**SCCPDH – Saccharopine dehydrogenase-like oxidoreductase in Macaca mulatta**

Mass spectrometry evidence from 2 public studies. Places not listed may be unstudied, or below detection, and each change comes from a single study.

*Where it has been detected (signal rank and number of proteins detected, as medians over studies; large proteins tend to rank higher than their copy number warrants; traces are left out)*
- heart [rank 400 of 3300 (1 study)]
- adrenal gland [rank 710 of 7100 (1 study)]
- pituitary gland [rank 740 of 7200 (1 study)]
- hypothalamus [rank 790 of 6100 (1 study)]
- frontal pole [rank 970 of 6000 (1 study)]
- kidney [rank 1000 of 5900 (1 study)]
- ileocecum [rank 1000 of 5300 (1 study)]
- skeletal muscle [rank 640 of 2000 (1 study)]
- aortic arch [rank 1100 of 4800 (1 study)]
- pancreas [rank 1200 of 5300 (1 study)]
- liver [rank 1200 of 4900 (1 study)]
- cecum [rank 1400 of 6500 (1 study)]
- femoral artery [rank 1200 of 3500 (1 study)]
- spleen [rank 1600 of 6400 (1 study)]
- duodenum [rank 1500 of 5900 (1 study)]
- carotid artery [rank 1400 of 4500 (1 study)]
- thyroid gland [rank 1500 of 5000 (1 study)]
- lung [rank 1700 of 6200 (1 study)]
- uterus [rank 1600 of 4800 (1 study)]
- entorhinal cortex [rank 860 of 1300 (1 study)]
- ovary [rank 1700 of 4400 (1 study)]
- skin of back [rank 1800 of 5300 (1 study)]
- thymus [rank 2200 of 6800 (1 study)]
- femoral vein [rank 1600 of 3300 (1 study)]